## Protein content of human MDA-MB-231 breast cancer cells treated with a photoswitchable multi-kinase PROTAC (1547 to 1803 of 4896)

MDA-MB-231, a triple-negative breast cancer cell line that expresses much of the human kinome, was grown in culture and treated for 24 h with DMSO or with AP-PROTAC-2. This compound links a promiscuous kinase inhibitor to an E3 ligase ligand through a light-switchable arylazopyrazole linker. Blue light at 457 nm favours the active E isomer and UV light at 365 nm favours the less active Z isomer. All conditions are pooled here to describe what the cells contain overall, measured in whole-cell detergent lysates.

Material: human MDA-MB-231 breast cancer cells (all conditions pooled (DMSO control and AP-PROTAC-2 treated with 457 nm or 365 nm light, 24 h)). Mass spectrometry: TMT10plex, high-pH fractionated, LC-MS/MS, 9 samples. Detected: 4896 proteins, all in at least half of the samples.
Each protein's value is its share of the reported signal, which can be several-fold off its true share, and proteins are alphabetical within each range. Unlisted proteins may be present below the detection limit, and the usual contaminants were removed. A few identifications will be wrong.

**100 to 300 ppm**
ABCD3 ATP-binding cassette sub-family D member 3
ABHD10 Palmitoyl-protein thioesterase ABHD10, mitochondrial
ACBD3 Golgi resident protein GCP60
ACP1 Low molecular weight phosphotyrosine protein phosphatase
ADAR Double-stranded RNA-specific adenosine deaminase
ADI1 Acireductone dioxygenase
ADPRS ADP-ribosylhydrolase ARH3
AK3 GTP:AMP phosphotransferase AK3, mitochondrial
ALDH16A1 Aldehyde dehydrogenase family 16 member A1
ALDH1B1 Aldehyde dehydrogenase X, mitochondrial
ANAPC7 Anaphase-promoting complex subunit 7
ARFGAP3 ADP-ribosylation factor GTPase-activating protein 3
ARFIP1 Arfaptin-1
ARGLU1 Arginine and glutamate-rich protein 1
ARHGAP5 Rho GTPase-activating protein 5
ARL1 ADP-ribosylation factor-like protein 1
ARL2 ADP-ribosylation factor-like protein 2
ARL6IP5 PRA1 family protein 3
ARPC5L Actin-related protein 2/3 complex subunit 5-like protein
ASAP1 Arf-GAP with SH3 domain, ANK repeat and PH domain-containing protein 1
ASH2L Set1/Ash2 histone methyltransferase complex subunit ASH2
ATXN2 Ataxin-2
AURKA Aurora kinase A
BLMH Bleomycin hydrolase
BPNT1 3'(2'),5'-bisphosphate nucleotidase 1
BROX BRO1 domain-containing protein BROX
BUB1B Mitotic checkpoint serine/threonine-protein kinase BUB1 beta
BYSL Bystin
CARMIL1 F-actin-uncapping protein LRRC16A
CCNA2 Cyclin-A2
CD151 CD151 antigen
CDC20 Cell division cycle protein 20 homolog
CDKAL1 Threonylcarbamoyladenosine tRNA methylthiotransferase
CELF1 CUGBP Elav-like family member 1
CEP41 Centrosomal protein of 41 kDa
CHERP Calcium homeostasis endoplasmic reticulum protein
CHMP3 Charged multivesicular body protein 3
CIP2A Protein CIP2A
CLGN Calmegin
COPE Coatomer subunit epsilon
COPS8 COP9 signalosome complex subunit 8
COPZ1 Coatomer subunit zeta-1
CSNK1A1 Casein kinase I isoform alpha
CSTF2T Cleavage stimulation factor subunit 2 tau variant
CTBP2 C-terminal-binding protein 2
CTNNBL1 Beta-catenin-like protein 1
CUL5 Cullin-5
CUTA Protein CutA
DCK Deoxycytidine kinase
DCTN4 Dynactin subunit 4
DDX23 Probable ATP-dependent RNA helicase DDX23
DIS3 Exosome complex exonuclease RRP44
DLG1 Disks large homolog 1
DNAJA2 DnaJ homolog subfamily A member 2
DOCK4 Dedicator of cytokinesis protein 4
DOCK5 Dedicator of cytokinesis protein 5
DRAP1 Dr1-associated corepressor
DYNLL1 Dynein light chain 1, cytoplasmic
EIF2B2 Translation initiation factor eIF2B subunit beta
EIF2B4 Translation initiation factor eIF2B subunit delta
EIF2B5 Translation initiation factor eIF2B subunit epsilon
ELOB Elongin-B
EPS15 Epidermal growth factor receptor substrate 15
EPS15L1 Epidermal growth factor receptor substrate 15-like 1
EXOC4 Exocyst complex component 4
F3 Tissue factor
FAF2 FAS-associated factor 2
FAM91A1 Protein FAM91A1
FAM98B Protein FAM98B
FAT1 Protocadherin Fat 1
FHOD1 FH1/FH2 domain-containing protein 1
FIP1L1 Pre-mRNA 3'-end-processing factor FIP1
FKBP1A Peptidyl-prolyl cis-trans isomerase FKBP1A
FRYL Protein furry homolog-like
GALK1 Galactokinase
GAPVD1 GTPase-activating protein and VPS9 domain-containing protein 1
GATAD2A Transcriptional repressor p66-alpha
GLTP Glycolipid transfer protein
GNAI2 Guanine nucleotide-binding protein G(i) subunit alpha-2
GNB1 Guanine nucleotide-binding protein G(I)/G(S)/G(T) subunit beta-1
GORASP2 Golgi reassembly-stacking protein 2
GPATCH8 G patch domain-containing protein 8
GPKOW G-patch domain and KOW motifs-containing protein
GRHPR Glyoxylate reductase/hydroxypyruvate reductase
GRWD1 Glutamate-rich WD repeat-containing protein 1
GSTZ1 Maleylacetoacetate isomerase
HACD3 Very-long-chain (3R)-3-hydroxyacyl-CoA dehydratase 3
HDGFL2 Hepatoma-derived growth factor-related protein 2
HERC4 Probable E3 ubiquitin-protein ligase HERC4
HLTF Helicase-like transcription factor
HNRNPH3 Heterogeneous nuclear ribonucleoprotein H3
HP1BP3 Heterochromatin protein 1-binding protein 3
HSD17B10 3-hydroxyacyl-CoA dehydrogenase type-2
IFIT3 Interferon-induced protein with tetratricopeptide repeats 3
IK Protein Red
ILKAP Integrin-linked kinase-associated serine/threonine phosphatase 2C
ITGAV Integrin alpha-V
KDM3B Lysine-specific demethylase 3B
KIF23 Kinesin-like protein KIF23
KLC4 Kinesin light chain 4
KNTC1 Kinetochore-associated protein 1
KPNA6 Importin subunit alpha-7
L1CAM Neural cell adhesion molecule L1
LNPEP Leucyl-cystinyl aminopeptidase
LPCAT1 Lysophosphatidylcholine acyltransferase 1
LSM14B Protein LSM14 homolog B
LUZP1 Leucine zipper protein 1
LZTFL1 Leucine zipper transcription factor-like protein 1
MAP2K3 Dual specificity mitogen-activated protein kinase kinase 3
MAP4K4 Mitogen-activated protein kinase kinase kinase kinase 4
MAP4K5 Mitogen-activated protein kinase kinase kinase kinase 5
MAPK14 Mitogen-activated protein kinase 14
MAPRE2 Microtubule-associated protein RP/EB family member 2
MBOAT7 Membrane-bound acylglycerophosphatidylinositol O-acyltransferase MBOAT7
MCTS1 Malignant T-cell-amplified sequence 1
MED1 Mediator of RNA polymerase II transcription subunit 1
MLLT1 Protein ENL
MMUT Methylmalonyl-CoA mutase, mitochondrial
MPST 3-mercaptopyruvate sulfurtransferase
MRPL1 Large ribosomal subunit protein uL1m
MRPL28 Large ribosomal subunit protein bL28m
MRPL45 Large ribosomal subunit protein mL45
MRPL9 Large ribosomal subunit protein bL9m
MRPS9 Small ribosomal subunit protein uS9m
MRTO4 mRNA turnover protein 4 homolog
MTA1 Metastasis-associated protein MTA1
MYCBP2 E3 ubiquitin-protein ligase MYCBP2
NAA25 N-alpha-acetyltransferase 25, NatB auxiliary subunit
NAE1 NEDD8-activating enzyme E1 regulatory subunit
NAPG Gamma-soluble NSF attachment protein
NCAM1 Neural cell adhesion molecule 1
NCLN BOS complex subunit NCLN
NCSTN Nicastrin
NDUFA9 NADH dehydrogenase [ubiquinone] 1 alpha subcomplex subunit 9, mitochondrial
NECAP2 Adaptin ear-binding coat-associated protein 2
NFKB2 Nuclear factor NF-kappa-B p100 subunit
NHLRC2 NHL repeat-containing protein 2
NPC1 NPC intracellular cholesterol transporter 1
NT5C2 Cytosolic purine 5'-nucleotidase
NT5E 5'-nucleotidase
NUP188 Nucleoporin NUP188
NUP205 Nuclear pore complex protein Nup205
NUP214 Nuclear pore complex protein Nup214
NUP50 Nuclear pore complex protein Nup50
OCIAD1 OCIA domain-containing protein 1
OGFR Opioid growth factor receptor
OPTN Optineurin
OTUB1 Ubiquitin thioesterase OTUB1
PACS1 Phosphofurin acidic cluster sorting protein 1
PAF1 RNA polymerase II-associated factor 1 homolog
PAFAH1B3 Platelet-activating factor acetylhydrolase IB subunit alpha1
PBDC1 Protein PBDC1
PDCD6 Programmed cell death protein 6
PDCL3 Phosducin-like protein 3
PDHX Pyruvate dehydrogenase protein X component, mitochondrial
PFDN4 Prefoldin subunit 4
PFDN6 Prefoldin subunit 6
PFKM ATP-dependent 6-phosphofructokinase, muscle type
PFN2 Profilin-2
PGRMC2 Membrane-associated progesterone receptor component 2
PIP4K2A Phosphatidylinositol 5-phosphate 4-kinase type-2 alpha
PIP4K2C Phosphatidylinositol 5-phosphate 4-kinase type-2 gamma
PLOD1 Procollagen-lysine,2-oxoglutarate 5-dioxygenase 1
PLOD2 Procollagen-lysine,2-oxoglutarate 5-dioxygenase 2
PLXNB2 Plexin-B2
PMPCB Mitochondrial-processing peptidase subunit beta
PODXL Podocalyxin
POLD1 DNA polymerase delta catalytic subunit
POLR2A DNA-directed RNA polymerase II subunit RPB1
PPAT Amidophosphoribosyltransferase
PPM1A Protein phosphatase 1A
PPP1R10 Serine/threonine-protein phosphatase 1 regulatory subunit 10
PPP2R5E Serine/threonine-protein phosphatase 2A 56 kDa regulatory subunit epsilon isoform
PPP4R2 Serine/threonine-protein phosphatase 4 regulatory subunit 2
PRPSAP1 Phosphoribosyl pyrophosphate synthase-associated protein 1
PRPSAP2 Phosphoribosyl pyrophosphate synthase-associated protein 2
PRRC1 Protein PRRC1
PSMB2 Proteasome subunit beta type-2
PSME3IP1 PSME3-interacting protein
PUM3 Pumilio homolog 3
PYCR2 Pyrroline-5-carboxylate reductase 2
QSOX2 Sulfhydryl oxidase 2
RAB21 Ras-related protein Rab-21
RAB5A Ras-related protein Rab-5A
RBM17 Splicing factor 45
RBM4/RBM4B RNA-binding protein 4
RCC1 Regulator of chromosome condensation
RFC5 Replication factor C subunit 5
RHOG Rho-related GTP-binding protein RhoG
RPL36A Large ribosomal subunit protein eL42
RPL37A Large ribosomal subunit protein eL43
RPRD1B Regulation of nuclear pre-mRNA domain-containing protein 1B
RTF1 RNA polymerase-associated protein RTF1 homolog
S100A2 Protein S100-A2
SAAL1 Protein SAAL1
SARS2 Serine--tRNA ligase, mitochondrial
SCAF4 SR-related and CTD-associated factor 4
SCRN1 Secernin-1
SDCBP Syntenin-1
SEC16A Protein transport protein Sec16A
SEC24A Protein transport protein Sec24A
SEC61B Protein transport protein Sec61 subunit beta
SLC4A1AP Kanadaptin
SLC4A7 Sodium bicarbonate cotransporter 3
SLC7A1 High affinity cationic amino acid transporter 1
SMARCA5 SWI/SNF-related matrix-associated actin-dependent regulator of chromatin subfamily A member 5
SMARCC1 SWI/SNF complex subunit SMARCC1
SMTN Smoothelin
SNAP23 Synaptosomal-associated protein 23
SNAP29 Synaptosomal-associated protein 29
SNRPF Small nuclear ribonucleoprotein F
SNX12 Sorting nexin-12
SNX3 Sorting nexin-3
SPECC1L Cytospin-A
SRSF10 Serine/arginine-rich splicing factor 10
SSR4 Translocon-associated protein subunit delta
STXBP3 Syntaxin-binding protein 3
SUMO1 Small ubiquitin-related modifier 1
SVIL Supervillin
SYNGR2 Synaptogyrin-2
TBC1D15 TBC1 domain family member 15
TBC1D4 TBC1 domain family member 4
TECR Very-long-chain enoyl-CoA reductase
TLN2 Talin-2
TMA7 Translation machinery-associated protein 7
TMED9 Transmembrane emp24 domain-containing protein 9
TMEM109 Voltage-gated monoatomic cation channel TMEM109
TMEM97 Sigma intracellular receptor 2
TNPO3 Transportin-3
TOMM40 Mitochondrial import receptor subunit TOM40 homolog
TP53 Cellular tumor antigen p53
TPM1 Tropomyosin alpha-1 chain
TRIO Triple functional domain protein
TTK Dual specificity protein kinase TTK
TUBB2A/TUBB2B Tubulin beta-2A chain
TWF1 Twinfilin-1
UBE2S Ubiquitin-conjugating enzyme E2 S
UBQLN1 Ubiquilin-1
UHRF2 E3 ubiquitin-protein ligase UHRF2
UQCRFS1/UQCRFS1P1 Cytochrome b-c1 complex subunit Rieske, mitochondrial
UROD Uroporphyrinogen decarboxylase
USP15 Ubiquitin carboxyl-terminal hydrolase 15
UTP20 Small subunit processome component 20 homolog
VPS28 Vacuolar protein sorting-associated protein 28 homolog
VPS4A Vacuolar protein sorting-associated protein 4A
VPS4B Vacuolar protein sorting-associated protein 4B
WASF2 Actin-binding protein WASF2
WASHC4 WASH complex subunit 4
WDR11 WD repeat-containing protein 11
WFS1 Wolframin
WRNIP1 ATPase WRNIP1
XPO7 Exportin-7
YAP1 Transcriptional coactivator YAP1
YARS2 Tyrosine--tRNA ligase, mitochondrial
YTHDC1 YTH domain-containing protein 1
YTHDF1 YTH domain-containing family protein 1
ZFAND1 AN1-type zinc finger protein 1